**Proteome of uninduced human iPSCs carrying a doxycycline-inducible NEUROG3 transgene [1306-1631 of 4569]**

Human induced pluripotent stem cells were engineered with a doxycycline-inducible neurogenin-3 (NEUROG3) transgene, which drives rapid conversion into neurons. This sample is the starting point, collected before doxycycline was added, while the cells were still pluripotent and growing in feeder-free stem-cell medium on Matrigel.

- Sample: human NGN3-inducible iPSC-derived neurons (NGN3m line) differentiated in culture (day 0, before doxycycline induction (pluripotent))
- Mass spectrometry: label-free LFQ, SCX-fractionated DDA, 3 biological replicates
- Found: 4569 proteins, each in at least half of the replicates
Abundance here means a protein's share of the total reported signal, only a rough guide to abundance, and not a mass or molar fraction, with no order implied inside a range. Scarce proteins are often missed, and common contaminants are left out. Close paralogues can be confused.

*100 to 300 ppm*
ACSL4 (Long-chain-fatty-acid--CoA ligase 4); ALDH4A1 (Delta-1-pyrroline-5-carboxylate dehydrogenase, mitochondrial); ANP32B (Acidic leucine-rich nuclear phosphoprotein 32 family member B); ARMC6 (Armadillo repeat-containing protein 6); ASMTL (Probable bifunctional dTTP/UTP pyrophosphatase/methyltransferase protein); ASS1 (Argininosuccinate synthase); CAPNS1 (Calpain small subunit 1); CCDC6 (Coiled-coil domain-containing protein 6); DIAPH1 (Protein diaphanous homolog 1); DIS3 (Exosome complex exonuclease RRP44); ECI1 (Enoyl-CoA delta isomerase 1, mitochondrial); EML4 (Echinoderm microtubule-associated protein-like 4); ERAL1 (GTPase Era, mitochondrial); FABP3 (Fatty acid-binding protein, heart); FAR1 (Fatty acyl-CoA reductase 1); FERMT2 (Fermitin family homolog 2); GLDC (Glycine dehydrogenase (decarboxylating), mitochondrial); GNL2 (Nucleolar GTP-binding protein 2); IDE (Insulin-degrading enzyme); IPO7 (Importin-7); ITPA (Inosine triphosphate pyrophosphatase); KNOP1 (Lysine-rich nucleolar protein 1); LETM1 (Mitochondrial proton/calcium exchanger protein); LSM4 (U6 snRNA-associated Sm-like protein LSm4); MAK16 (Protein MAK16 homolog); MLEC (Malectin); MRPL19 (Large ribosomal subunit protein bL19m); MRPL39 (Large ribosomal subunit protein mL39).
MYO1B (Unconventional myosin-Ib); MYO1C (Unconventional myosin-Ic); NAT10 (RNA cytidine acetyltransferase); NDUFB9 (NADH dehydrogenase [ubiquinone] 1 beta subcomplex subunit 9); NDUFS3 (NADH dehydrogenase [ubiquinone] iron-sulfur protein 3, mitochondrial); NRDC (Nardilysin); NSDHL (Sterol-4-alpha-carboxylate 3-dehydrogenase, decarboxylating); NUP107 (Nuclear pore complex protein Nup107); OGFOD1 (Prolyl 3-hydroxylase OGFOD1); PDCD10 (Programmed cell death protein 10); PDHA1 (Pyruvate dehydrogenase E1 component subunit alpha, somatic form, mitochondrial); PDS5B (Sister chromatid cohesion protein PDS5 homolog B); PEA15 (Astrocytic phosphoprotein PEA-15); PMPCB (Mitochondrial-processing peptidase subunit beta); POLR2L (DNA-directed RNA polymerases I, II, and III subunit RPABC5); PPAT (Amidophosphoribosyltransferase); PPIL1 (Peptidyl-prolyl cis-trans isomerase-like 1); PPME1 (Protein phosphatase methylesterase 1); PREP (Prolyl endopeptidase); PRPSAP2 (Phosphoribosyl pyrophosphate synthase-associated protein 2); PSMG1 (Proteasome assembly chaperone 1); PYGB (Glycogen phosphorylase, brain form); RAB5A (Ras-related protein Rab-5A); RPRD1B (Regulation of nuclear pre-mRNA domain-containing protein 1B); RRP1B (Ribosomal RNA processing protein 1 homolog B); SEPTIN3 (Neuronal-specific septin-3); SLC25A4 (ADP/ATP translocase 1); SRP68 (Signal recognition particle subunit SRP68).
SYNRG (Synergin gamma); TECR (Very-long-chain enoyl-CoA reductase); TEX10 (Testis-expressed protein 10); TOMM34 (Mitochondrial import receptor subunit TOM34); UBE2S (Ubiquitin-conjugating enzyme E2 S); VPS35 (Vacuolar protein sorting-associated protein 35); VRK1 (Serine/threonine-protein kinase VRK1).

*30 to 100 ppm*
ABCF2 (ATP-binding cassette sub-family F member 2); ACTR1A (Alpha-centractin); ADD2 (Beta-adducin); AHCYL1 (S-adenosylhomocysteine hydrolase-like protein 1); AIF1L (Allograft inflammatory factor 1-like); ALDH2 (Aldehyde dehydrogenase, mitochondrial); ANXA3 (Annexin A3); AP2A1 (AP-2 complex subunit alpha-1); AP2M1 (AP-2 complex subunit mu); AP3B1 (AP-3 complex subunit beta-1); ARFGEF1 (Brefeldin A-inhibited guanine nucleotide-exchange protein 1); ARFIP1 (Arfaptin-1); ARG2 (Arginase-2, mitochondrial).
ARL2 (ADP-ribosylation factor-like protein 2); ARPC1A (Actin related protein 2/3 complex subunit 1A); ARPC2 (Actin-related protein 2/3 complex subunit 2); ATF7IP (Activating transcription factor 7-interacting protein 1); ATP1B1 (Sodium/potassium-transporting ATPase subunit beta-1); ATP6V1C1 (V-type proton ATPase subunit C 1); ATP6V1D (V-type proton ATPase subunit D); ATR (Serine/threonine-protein kinase ATR); BACC1 (BPTF-associated chromatin complex component 1); BAZ1B (Tyrosine-protein kinase BAZ1B); BCAS2 (Pre-mRNA-splicing factor SPF27); BOP1 (Ribosome biogenesis protein BOP1); BRD4 (Bromodomain-containing protein 4).
CCAR1 (Cell division cycle and apoptosis regulator protein 1); CCDC86 (Coiled-coil domain-containing protein 86); CDC26 (Anaphase-promoting complex subunit CDC26); CDC73 (Parafibromin); CDK5RAP2 (CDK5 regulatory subunit-associated protein 2); CFAP298 (Cilia- and flagella-associated protein 298); CFDP1 (Craniofacial development protein 1); CKAP2 (Cytoskeleton-associated protein 2); CLINT1 (Clathrin interactor 1); CNKSR2 (Connector enhancer of kinase suppressor of ras 2); COA4 (Cytochrome c oxidase assembly factor 4 homolog, mitochondrial); COPS2 (COP9 signalosome complex subunit 2); COPS8 (COP9 signalosome complex subunit 8).
CPD (Carboxypeptidase D); CPNE3 (Copine-3); CPSF2 (Cleavage and polyadenylation specificity factor subunit 2); CRABP1 (Cellular retinoic acid-binding protein 1); CRABP2 (Cellular retinoic acid-binding protein 2); CRK (Adapter molecule crk); CSTF3 (Cleavage stimulation factor subunit 3); CTBP1 (C-terminal-binding protein 1); CTNNB1 (Catenin beta-1); CTSA (Lysosomal protective protein); CUL3 (Cullin-3); CYB5R3 (NADH-cytochrome b5 reductase 3); DAP3 (Small ribosomal subunit protein mS29).
DDAH2 (Putative hydrolase DDAH2); DDX47 (Probable ATP-dependent RNA helicase DDX47); DDX52 (Probable ATP-dependent RNA helicase DDX52); DECR1 (2,4-dienoyl-CoA reductase [(3E)-enoyl-CoA-producing], mitochondrial); DHX36 (ATP-dependent DNA/RNA helicase DHX36); DNAJB1 (DnaJ homolog subfamily B member 1); DNAJC11 (DnaJ homolog subfamily C member 11); DNM1L (Dynamin-1-like protein); DPP3 (Dipeptidyl peptidase 3); DRG2 (Developmentally-regulated GTP-binding protein 2); DTYMK (Thymidylate kinase); ECH1 (Delta(3,5)-Delta(2,4)-dienoyl-CoA isomerase, mitochondrial); EIF1AD (Probable RNA-binding protein EIF1AD).
EIF2B2 (Translation initiation factor eIF2B subunit beta); EPB41L2 (Band 4.1-like protein 2); ERBB2 (Receptor tyrosine-protein kinase erbB-2); ERP44 (Endoplasmic reticulum resident protein 44); ESYT1 (Extended synaptotagmin-1); EXOSC2 (Exosome complex component RRP4); F11R (Junctional adhesion molecule A); FAHD2A/FAHD2B (Oxaloacetate tautomerase FAHD2A, mitochondrial); FAM136A (Protein FAM136A); FLOT2 (Flotillin-2); FNBP1L (Formin-binding protein 1-like); GABARAPL2 (Gamma-aminobutyric acid receptor-associated protein-like 2); GATAD2A (Transcriptional repressor p66-alpha).
GEMIN5 (Gem-associated protein 5); GFUS (GDP-L-fucose synthase); GIGYF2 (GRB10-interacting GYF protein 2); GLA (Alpha-galactosidase A); GLMN (Glomulin); GLS (Glutaminase kidney isoform, mitochondrial); GMFB (Glia maturation factor beta); GORASP2 (Golgi reassembly-stacking protein 2); GPX1 (Glutathione peroxidase 1); GRB2 (Growth factor receptor-bound protein 2); GRN (Progranulin); GSTZ1 (Maleylacetoacetate isomerase); GTF2F1 (General transcription factor IIF subunit 1).
GTPBP1 (GTP-binding protein 1); HDGFL3 (Hepatoma-derived growth factor-related protein 3); HELLS (Lymphoid-specific helicase); HNRNPLL (Heterogeneous nuclear ribonucleoprotein L-like); HSPA4L (Heat shock 70 kDa protein 4L); IGF2BP2 (Insulin-like growth factor 2 mRNA-binding protein 2); IK (Protein Red); IPO4 (Importin-4); IQGAP2 (Ras GTPase-activating-like protein IQGAP2); ITGA6 (Integrin alpha-6); IWS1 (Protein IWS1 homolog); JARID2 (Protein Jumonji); KIF11 (Kinesin-like protein KIF11).
KIF2C (Kinesin-like protein KIF2C); KPNA4 (Importin subunit alpha-3); LEO1 (RNA polymerase-associated protein LEO1); LIG3 (DNA ligase 3); LLPH (Protein LLP homolog); LMNA (Prelamin-A/C); LRRC40 (Leucine-rich repeat-containing protein 40); LSM6 (U6 snRNA-associated Sm-like protein LSm6); LTV1 (Protein LTV1 homolog); MACF1 (Microtubule actin crosslinking factor 1); MAPK1 (Mitogen-activated protein kinase 1); MAPRE2 (Microtubule-associated protein RP/EB family member 2); METAP1 (Methionine aminopeptidase 1).
METAP2 (Methionine aminopeptidase 2); MFGE8 (Lactadherin); MORF4L1 (Mortality factor 4-like protein 1); MPHOSPH10 (U3 small nucleolar ribonucleoprotein protein MPP10); MPST (3-mercaptopyruvate sulfurtransferase); MRE11 (Double-strand break repair protein MRE11); MRFAP1 (MORF4 family-associated protein 1); MRPL13 (Large ribosomal subunit protein uL13m); MRPL20 (Large ribosomal subunit protein bL20m); MRPL37 (Large ribosomal subunit protein mL37); MRPL44 (Large ribosomal subunit protein mL44); MRPS23 (Small ribosomal subunit protein mS23); MRPS7 (Small ribosomal subunit protein uS7m).
MRPS9 (Small ribosomal subunit protein uS9m); MTA1 (Metastasis-associated protein MTA1); MTDH (Protein LYRIC); MYCBP (c-Myc-binding protein); MYEF2 (Myelin expression factor 2); NCAPD2 (Condensin complex subunit 1); NDUFA6 (NADH dehydrogenase [ubiquinone] 1 alpha subcomplex subunit 6); NDUFAB1 (Acyl carrier protein, mitochondrial); NDUFAF2 (NADH dehydrogenase [ubiquinone] 1 alpha subcomplex assembly factor 2); NFYC (Nuclear transcription factor Y subunit gamma); NGLY1 (Peptide-N(4)-(N-acetyl-beta-glucosaminyl)asparagine amidase); NIT2 (Omega-amidase NIT2); NOL9 (Polynucleotide 5'-hydroxyl-kinase NOL9).
NUCKS1 (Nuclear ubiquitous casein and cyclin-dependent kinase substrate 1); NUDCD1 (NudC domain-containing protein 1); NUDCD2 (NudC domain-containing protein 2); NUP133 (Nuclear pore complex protein Nup133); NUP155 (Nuclear pore complex protein Nup155); NUP205 (Nuclear pore complex protein Nup205); NUP98 (Nuclear pore complex protein Nup98-Nup96); OCIAD2 (OCIA domain-containing protein 2); OXSR1 (Serine/threonine-protein kinase OSR1); PACSIN2 (Protein kinase C and casein kinase substrate in neurons protein 2); PAK4 (Serine/threonine-protein kinase PAK 4); PDHX (Pyruvate dehydrogenase protein X component, mitochondrial); PELP1 (Proline-, glutamic acid- and leucine-rich protein 1).
PFKM (ATP-dependent 6-phosphofructokinase, muscle type); PGP (Glycerol-3-phosphate phosphatase); PHPT1 (14 kDa phosphohistidine phosphatase); PLCB3 (1-phosphatidylinositol 4,5-bisphosphate phosphodiesterase beta-3); PLEC (Plectin); PNO1 (RNA-binding protein PNO1); PNPT1 (Polyribonucleotide nucleotidyltransferase 1, mitochondrial); POLE3 (DNA polymerase epsilon subunit 3); POLR2A (DNA-directed RNA polymerase II subunit RPB1); POLR2G (DNA-directed RNA polymerase II subunit RPB7); POLR3G (DNA-directed RNA polymerase III subunit RPC7); PPP1CC (Serine/threonine-protein phosphatase PP1-gamma catalytic subunit); PPP2R1B (Serine/threonine-protein phosphatase 2A 65 kDa regulatory subunit A beta isoform).
PPP4R2 (Serine/threonine-protein phosphatase 4 regulatory subunit 2); PPP4R3A (Serine/threonine-protein phosphatase 4 regulatory subunit 3A); PRKRA (Interferon-inducible double-stranded RNA-dependent protein kinase activator A); PRRC1 (Protein PRRC1); PSMB7 (Proteasome subunit beta type-7); PSMD5 (26S proteasome non-ATPase regulatory subunit 5); PSMG3 (Proteasome assembly chaperone 3); PTPN14 (Tyrosine-protein phosphatase non-receptor type 14); PUS1 (Pseudouridylate synthase 1 homolog); PUS7 (Pseudouridylate synthase 7 homolog); QDPR (Dihydropteridine reductase); RAB13 (Ras-related protein Rab-13); RAB34 (Ras-related protein Rab-34).
RAD21 (Double-strand-break repair protein rad21 homolog); RAD50 (DNA repair protein RAD50); RAVER1 (Ribonucleoprotein PTB-binding 1); RBM17 (Splicing factor 45); RBM19 (Probable RNA-binding protein 19); RCOR2 (REST corepressor 2); RDX (Radixin); REEP5 (Receptor expression-enhancing protein 5); REXO2 (Oligoribonuclease, mitochondrial); RHOT2 (Mitochondrial Rho GTPase 2); RMDN1 (Regulator of microtubule dynamics protein 1); RNH1 (Ribonuclease inhibitor); RPAP3 (RNA polymerase II-associated protein 3).
RRP1 (Ribosomal RNA processing protein 1 homolog A); RRP15 (RRP15-like protein); RRP7A (Ribosomal RNA-processing protein 7 homolog A); RSU1 (Ras suppressor protein 1); RTCA (RNA 3'-terminal phosphate cyclase); SALL4 (Sal-like protein 4); SAMM50 (Sorting and assembly machinery component 50 homolog); SDHB (Succinate dehydrogenase [ubiquinone] iron-sulfur subunit, mitochondrial); SEC22B (Vesicle-trafficking protein SEC22b); SEC24C (Protein transport protein Sec24C); SEC24D (Protein transport protein Sec24D); SEC31A (Protein transport protein Sec31A); SEPTIN10 (Septin-10).
SLC35A4 (SLC35A4 upstream open reading frame protein); SMARCAD1 (SWI/SNF-related matrix-associated actin-dependent regulator of chromatin subfamily A containing DEAD/H box 1); SMC2 (Structural maintenance of chromosomes protein 2); SMC4 (Structural maintenance of chromosomes protein 4); SMPD4 (Sphingomyelin phosphodiesterase 4); SNW1 (SNW domain-containing protein 1); SNX1 (Sorting nexin-1); SNX2 (Sorting nexin-2); SOD2 (Superoxide dismutase [Mn], mitochondrial); SON (Protein SON); SPATS2L (SPATS2-like protein); SPCS1 (Signal peptidase complex subunit 1); SPPL2A (Signal peptide peptidase-like 2A).
SQSTM1 (Sequestosome-1); SRSF5 (Serine/arginine-rich splicing factor 5); STAM (Signal transducing adapter molecule 1); STRBP (Spermatid perinuclear RNA-binding protein); SUCLA2 (Succinate--CoA ligase [ADP-forming] subunit beta, mitochondrial); SYNE1 (Nesprin-1); TACC3 (Transforming acidic coiled-coil-containing protein 3); TBL1XR1 (F-box-like/WD repeat-containing protein TBL1XR1); TFCP2 (Alpha-globin transcription factor CP2); THUMPD1 (THUMP domain-containing protein 1); TJP2 (Tight junction protein 2); TM9SF3 (Transmembrane 9 superfamily member 3); TMEM165 (Putative divalent cation/proton antiporter TMEM165).
TNKS1BP1 (182 kDa tankyrase-1-binding protein); TOR1AIP1 (Torsin-1A-interacting protein 1); TSFM (Elongation factor Ts, mitochondrial); TTC1 (Tetratricopeptide repeat protein 1); TUBA4A (Tubulin alpha-4A chain); TUBG1/TUBG2 (Tubulin gamma-1 chain); TXNDC9 (Thioredoxin domain-containing protein 9); UBA3 (NEDD8-activating enzyme E1 catalytic subunit); UBAP2 (Ubiquitin-associated protein 2); UBE2H (Ubiquitin-conjugating enzyme E2 H); UBE2L3 (Ubiquitin-conjugating enzyme E2 L3); UBR4 (E3 ubiquitin-protein ligase UBR4); UCHL3 (Ubiquitin carboxyl-terminal hydrolase isozyme L3).
UCK2 (Uridine-cytidine kinase 2); USP48 (Ubiquitin carboxyl-terminal hydrolase 48); UTP14A (U3 small nucleolar RNA-associated protein 14 homolog A); UTP20 (Small subunit processome component 20 homolog); VAT1L (Synaptic vesicle membrane protein VAT-1 homolog-like); VPS18 (Vacuolar protein sorting-associated protein 18 homolog); WDR3 (WD repeat-containing protein 3); WDR36 (WD repeat-containing protein 36); WDR46 (WD repeat-containing protein 46); XPO7 (Exportin-7); ZFR (Zinc finger RNA-binding protein); ZMPSTE24 (CAAX prenyl protease 1 homolog); ZNF638 (Zinc finger protein 638).
ZNG1A/ZNG1E/ZNG1C/… (Zinc-regulated GTPase metalloprotein activator 1A); ZNRD2 (Protein ZNRD2); ZW10 (Centromere/kinetochore protein zw10 homolog).